NAD(P)H-hydrate epimerase (Naxe) in Drosophila melanogaster

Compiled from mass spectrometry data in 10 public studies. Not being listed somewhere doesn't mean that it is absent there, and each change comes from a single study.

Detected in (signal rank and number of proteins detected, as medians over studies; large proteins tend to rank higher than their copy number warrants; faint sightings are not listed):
• preblastoderm embryo extract | #1000 of 2500 (1 study)
• whole body | #2000 of 4900 (2 studies, 1800 to 2100)
• larva | #2000 of 5100 (2 studies, 1600 to 2400)
• testis | #2200 of 5700 (1 study)
• prepupa | #3000 of 6900 (1 study)
• head | #3100 of 5300 (3 studies, 1900 to 4200)
• S2R+ cells | #2800 of 4200 (1 study)

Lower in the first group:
• dissected guts of adult male Drosophila melanogaster; P. entomophila infection (6 h) vs uninfected: 1.8-fold (n=5)
• dissected guts of adult male Drosophila melanogaster; P. entomophila infection (16 h) vs uninfected: 1.7-fold (n=5)
• dissected guts of adult female Drosophila melanogaster; P. entomophila infection (16 h) vs uninfected: 1.9-fold (n=5)